## Proteome of Escherichia coli lacking the small RNA SdsR versus wild type after 24 h of nitrogen starvation (rows 1–242 of 484)

SdsR is an Hfq-dependent small regulatory RNA made mainly in stationary phase under control of the sigma factor RpoS. It base-pairs with target mRNAs to change their translation or stability. Wild-type Escherichia coli K-12 MG1655 and an sdsR deletion mutant were grown in glucose minimal medium with limiting ammonium and kept nitrogen-starved for 24 hours before whole-cell proteomes were compared.

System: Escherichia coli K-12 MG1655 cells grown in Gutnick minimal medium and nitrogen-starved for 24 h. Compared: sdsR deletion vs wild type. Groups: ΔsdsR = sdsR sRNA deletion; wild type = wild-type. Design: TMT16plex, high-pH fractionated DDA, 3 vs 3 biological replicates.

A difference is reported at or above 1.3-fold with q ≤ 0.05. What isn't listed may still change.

Of 2156 proteins tested, 182 were higher and 302 lower in “ΔsdsR” than in “wild type”.

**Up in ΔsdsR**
cspB: 4.2×, 3/3 agree, q=0.0003; nrdI: 3.5×, 3/3 agree, q=0.0003; nrdE: 3.1×, 3/3 agree, q=0.0003; mepK: 3.1×, 3/3 agree, q=1e-05; exbB: 2.7×, 3/3 agree, q=3e-05; lipA: 2.3×, 3/3 agree, q=0.0002; ynfM: 2.2×, 3/3 agree, q=0.0001; fumC: 2.1×, 3/3 agree, q=4e-05; cspA: 2×, 3/3 agree, q=4e-05; yeaH: 2×, 3/3 agree, q=0.0001; tatB: 2×, 3/3 agree, q=0.0009; leuA: 2×, 3/3 agree, q=0.01; nfo: 1.9×, 3/3 agree, q=3e-05; macA: 1.8×, 3/3 agree, q=0.009; yeaG: 1.7×, 3/3 agree, q=0.0009; leuD: 1.7×, 3/3 agree, q=0.03; ypfG: 1.7×, 3/3 agree, q=0.007; deaD: 1.7×, 3/3 agree, q=0.001; ybiO: 1.7×, 3/3 agree, q=3e-05; fepB: 1.7×, 3/3 agree, q=0.0006; ydcS: 1.7×, 3/3 agree, q=0.0002; macB: 1.7×, 3/3 agree, q=0.0003; leuC: 1.7×, 3/3 agree, q=0.04; dadA: 1.7×, 3/3 agree, q=0.002; bioA: 1.7×, 3/3 agree, q=0.02; tolC: 1.7×, 3/3 agree, q=3e-05; treF: 1.6×, 3/3 agree, q=0.0004; amiB: 1.6×, 3/3 agree, q=5e-05.
mukB: 1.6×, 3/3 agree, q=0.0006; ynfB: 1.6×, 3/3 agree, q=8e-05; hdeA: 1.6×, 3/3 agree, q=0.0004; tesA: 1.6×, 3/3 agree, q=0.0009; crp: 1.6×, 3/3 agree, q=0.0001; seqA: 1.6×, 3/3 agree, q=0.001; ydcT: 1.6×, 3/3 agree, q=9e-05; rutA: 1.6×, 3/3 agree, q=0.003; hdeB: 1.6×, 3/3 agree, q=0.002; thiG: 1.6×, 3/3 agree, q=0.0003; mukF: 1.6×, 3/3 agree, q=0.001; katE: 1.5×, 3/3 agree, q=0.002; potF: 1.5×, 3/3 agree, q=8e-05; argT: 1.5×, 3/3 agree, q=6e-05; iscR: 1.5×, 3/3 agree, q=4e-05; slp: 1.5×, 3/3 agree, q=0.005; mliC: 1.5×, 3/3 agree, q=0.001; ycgB: 1.5×, 3/3 agree, q=0.0008; fadI: 1.5×, 3/3 agree, q=0.002; kgtP: 1.5×, 3/3 agree, q=0.0002; ftsK: 1.5×, 3/3 agree, q=0.002; ftsH: 1.5×, 3/3 agree, q=0.0005; yheV: 1.5×, 3/3 agree, q=0.0001; tamA: 1.5×, 3/3 agree, q=0.0001; gadC: 1.5×, 3/3 agree, q=6e-05; rpiB: 1.5×, 3/3 agree, q=0.01; elaB: 1.5×, 3/3 agree, q=0.002; slt: 1.5×, 3/3 agree, q=0.0001.
gloC: 1.5×, 3/3 agree, q=0.0003; csgG: 1.5×, 3/3 agree, q=0.001; yffR: 1.5×, 3/3 agree, q=0.0004; grxA: 1.5×, 3/3 agree, q=0.0007; ybjX: 1.5×, 3/3 agree, q=0.002; rodZ: 1.5×, 3/3 agree, q=0.0009; hpf: 1.5×, 3/3 agree, q=0.0008; loiP: 1.5×, 3/3 agree, q=0.001; yiiQ: 1.5×, 3/3 agree, q=0.0001; djlA: 1.4×, 3/3 agree, q=0.003; fepC: 1.4×, 3/3 agree, q=0.0004; tamB: 1.4×, 3/3 agree, q=6e-05; yebY: 1.4×, 3/3 agree, q=0.002; cysQ: 1.4×, 3/3 agree, q=0.002; ppk: 1.4×, 3/3 agree, q=0.002; yafC: 1.4×, 3/3 agree, q=0.0006; clpA: 1.4×, 3/3 agree, q=0.0005; grxB: 1.4×, 3/3 agree, q=0.004; yncE: 1.4×, 3/3 agree, q=0.002; rraB: 1.4×, 3/3 agree, q=0.006; gsiB: 1.4×, 3/3 agree, q=0.0008; ybjP: 1.4×, 3/3 agree, q=0.001; nagC: 1.4×, 3/3 agree, q=0.0002; yniB: 1.4×, 3/3 agree, q=0.002; yfhM: 1.4×, 3/3 agree, q=0.0002; mraY: 1.4×, 3/3 agree, q=0.0004; yeaY: 1.4×, 3/3 agree, q=0.0004; yjiN: 1.4×, 3/3 agree, q=0.003.
copA: 1.4×, 3/3 agree, q=0.001; trxA: 1.4×, 3/3 agree, q=0.0004; pbpG: 1.4×, 3/3 agree, q=0.002; cysE: 1.4×, 3/3 agree, q=0.02; speB: 1.4×, 3/3 agree, q=0.008; yoaF: 1.4×, 3/3 agree, q=0.002; cyaA: 1.4×, 3/3 agree, q=0.002; dedA: 1.4×, 3/3 agree, q=0.002; wrbA: 1.4×, 3/3 agree, q=0.006; yidQ: 1.4×, 3/3 agree, q=0.0002; puuA: 1.4×, 3/3 agree, q=0.01; dppA: 1.4×, 3/3 agree, q=0.0009; ybbP: 1.4×, 3/3 agree, q=0.002; mdtE: 1.4×, 3/3 agree, q=0.01; gsiC: 1.4×, 3/3 agree, q=0.0002; glnD: 1.4×, 3/3 agree, q=0.003; amiD: 1.4×, 3/3 agree, q=0.002; proP: 1.4×, 3/3 agree, q=0.004; trpC: 1.4×, 3/3 agree, q=0.005; ydeI: 1.4×, 3/3 agree, q=0.001; ydcI: 1.4×, 3/3 agree, q=0.0005; ybbO: 1.4×, 3/3 agree, q=0.002; arcB: 1.4×, 3/3 agree, q=0.0002; bepA: 1.4×, 3/3 agree, q=0.001; mukE: 1.4×, 3/3 agree, q=0.002; ypfJ: 1.4×, 3/3 agree, q=0.004; yadG: 1.4×, 3/3 agree, q=0.005; yheO: 1.4×, 3/3 agree, q=0.0002.
livM: 1.4×, 3/3 agree, q=0.002; qorA: 1.4×, 3/3 agree, q=0.003; ytjB: 1.4×, 3/3 agree, q=0.0003; yfdC: 1.4×, 3/3 agree, q=0.002; rbsR: 1.4×, 3/3 agree, q=0.03; waaZ: 1.4×, 3/3 agree, q=0.002; murG: 1.4×, 3/3 agree, q=0.0007; mnaT: 1.4×, 3/3 agree, q=0.007; osmC: 1.4×, 3/3 agree, q=0.0007.

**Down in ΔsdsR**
asnA: 4×, 3/3 agree, q=3e-05; metE: 3.4×, 3/3 agree, q=1e-05; ilvC: 3.3×, 3/3 agree, q=2e-05; ycaO: 3×, 3/3 agree, q=1e-05; ftnA: 2.7×, 3/3 agree, q=0.0002; yaaA: 2.6×, 3/3 agree, q=0.0002; yhcN: 2.5×, 3/3 agree, q=1e-05; argC: 2.5×, 3/3 agree, q=3e-05; dut: 2.4×, 3/3 agree, q=0.0001; evgA: 2.4×, 3/3 agree, q=2e-05; lysA: 2.3×, 3/3 agree, q=1e-05; chbB: 2.3×, 3/3 agree, q=0.0003; thrB: 2.3×, 3/3 agree, q=1e-05; ndk: 2.3×, 3/3 agree, q=2e-05; azoR: 2.2×, 3/3 agree, q=8e-05; mdh: 2.2×, 3/3 agree, q=3e-05; argA: 2.2×, 3/3 agree, q=3e-05; ybiJ: 2.2×, 3/3 agree, q=1e-05; pdeL: 2.2×, 3/3 agree, q=0.002; nrdA: 2.2×, 3/3 agree, q=3e-05.
asnB: 2.1×, 3/3 agree, q=4e-05; lysC: 2.1×, 3/3 agree, q=2e-05; tyrA: 2.1×, 3/3 agree, q=3e-05; dosC: 2.1×, 3/3 agree, q=3e-05; dps: 2.1×, 3/3 agree, q=0.0008; argG: 2×, 3/3 agree, q=1e-05; aldA: 2×, 3/3 agree, q=3e-05; metG: 2×, 3/3 agree, q=1e-05; fklB: 2×, 3/3 agree, q=1e-05; rfbD: 2×, 3/3 agree, q=6e-05; yecJ: 2×, 3/3 agree, q=0.0002; cysH: 2×, 3/3 agree, q=0.001; glcB: 2×, 3/3 agree, q=2e-05; gpt: 2×, 3/3 agree, q=3e-05; eutC: 1.9×, 3/3 agree, q=5e-05; metF: 1.9×, 3/3 agree, q=4e-05; tktA: 1.9×, 3/3 agree, q=4e-05; apt: 1.9×, 3/3 agree, q=0.0003; aroF: 1.9×, 3/3 agree, q=3e-05; fadA: 1.9×, 3/3 agree, q=4e-05.
mrr: 1.9×, 3/3 agree, q=0.004; melA: 1.9×, 3/3 agree, q=7e-05; fadB: 1.9×, 3/3 agree, q=8e-05; eutB: 1.8×, 3/3 agree, q=2e-05; speC: 1.8×, 3/3 agree, q=6e-05; upp: 1.8×, 3/3 agree, q=0.002; carB: 1.8×, 3/3 agree, q=3e-05; argH: 1.8×, 3/3 agree, q=2e-05; pyrE: 1.8×, 3/3 agree, q=7e-05; rarA: 1.8×, 3/3 agree, q=0.005; rimO: 1.8×, 3/3 agree, q=4e-05; sucD: 1.8×, 3/3 agree, q=2e-05; sseA: 1.8×, 3/3 agree, q=3e-05; uspG: 1.8×, 3/3 agree, q=0.0003; carA: 1.8×, 3/3 agree, q=2e-05; solA: 1.8×, 3/3 agree, q=0.0004; hisC: 1.8×, 3/3 agree, q=3e-05; ypeA: 1.8×, 3/3 agree, q=2e-05; murA: 1.8×, 3/3 agree, q=5e-05; metB: 1.8×, 3/3 agree, q=2e-05.
ygiC: 1.8×, 3/3 agree, q=3e-05; thrA: 1.8×, 3/3 agree, q=3e-05; malM: 1.8×, 3/3 agree, q=0.0006; thiM: 1.8×, 3/3 agree, q=0.0004; rfbC: 1.8×, 3/3 agree, q=2e-05; yidR: 1.8×, 3/3 agree, q=0.0002; sucC: 1.8×, 3/3 agree, q=3e-05; ilvE: 1.8×, 3/3 agree, q=2e-05; thiI: 1.7×, 3/3 agree, q=4e-05; dusA: 1.7×, 3/3 agree, q=3e-05; aroG: 1.7×, 3/3 agree, q=2e-05; hisG: 1.7×, 3/3 agree, q=7e-05; guaC: 1.7×, 3/3 agree, q=2e-05; yegU: 1.7×, 3/3 agree, q=0.0002; trhP: 1.7×, 3/3 agree, q=4e-05; yigI: 1.7×, 3/3 agree, q=4e-05; trmD: 1.7×, 3/3 agree, q=0.002; pckA: 1.7×, 3/3 agree, q=3e-05; fadH: 1.7×, 3/3 agree, q=0.0004; metL: 1.7×, 3/3 agree, q=3e-05.
guaA: 1.7×, 3/3 agree, q=5e-05; folP: 1.7×, 3/3 agree, q=3e-05; zapE: 1.7×, 3/3 agree, q=0.0009; glyA: 1.7×, 3/3 agree, q=3e-05; patZ: 1.7×, 3/3 agree, q=3e-05; deoD: 1.7×, 3/3 agree, q=0.0003; purH: 1.7×, 3/3 agree, q=3e-05; yjdC: 1.7×, 3/3 agree, q=9e-05; gcvT: 1.7×, 3/3 agree, q=2e-05; rdgB: 1.7×, 3/3 agree, q=0.0001; gatA: 1.7×, 3/3 agree, q=0.0003; raiA: 1.7×, 3/3 agree, q=0.008; avtA: 1.6×, 3/3 agree, q=0.0001; rbsK: 1.6×, 3/3 agree, q=0.0001; serA: 1.6×, 3/3 agree, q=4e-05; gph: 1.6×, 3/3 agree, q=0.0004; rimM: 1.6×, 3/3 agree, q=0.003; nrdB: 1.6×, 3/3 agree, q=5e-05; bipA: 1.6×, 3/3 agree, q=0.0006; tdk: 1.6×, 3/3 agree, q=3e-05.
ghrB: 1.6×, 3/3 agree, q=5e-05; ucpA: 1.6×, 3/3 agree, q=0.0002; rihA: 1.6×, 3/3 agree, q=0.0003; cysI: 1.6×, 3/3 agree, q=0.0002; hcxB: 1.6×, 3/3 agree, q=5e-05; asd: 1.6×, 3/3 agree, q=0.0002; mutL: 1.6×, 3/3 agree, q=3e-05; yedJ: 1.6×, 3/3 agree, q=0.0004; epd: 1.6×, 3/3 agree, q=8e-05; modF: 1.6×, 3/3 agree, q=7e-05; yniA: 1.6×, 3/3 agree, q=0.0008; ilvD: 1.6×, 3/3 agree, q=5e-05; gcvP: 1.6×, 3/3 agree, q=4e-05; yicC: 1.6×, 3/3 agree, q=3e-05; uspF: 1.6×, 3/3 agree, q=0.001; ltaE: 1.6×, 3/3 agree, q=0.0001; pyrB: 1.6×, 3/3 agree, q=3e-05; pncC: 1.6×, 3/3 agree, q=0.005; ychF: 1.6×, 3/3 agree, q=0.0005; dnaB: 1.6×, 3/3 agree, q=3e-05.
argF: 1.6×, 3/3 agree, q=0.0006.

Higher levels in the mutant include TolC, an established SdsR-repressed target, as well as the MacA–MacB efflux pair, the cold shock proteins CspA and CspB, and the YeaG kinase and YeaH. Many amino acid biosynthesis enzymes are lower, including AsnA, AsnB, MetE, IlvC, ArgA, ArgC, ArgG, LysA, ThrA, ThrB and SerA. Only one deletion strain was used, and many changes are likely indirect; some may also build up during growth before starvation.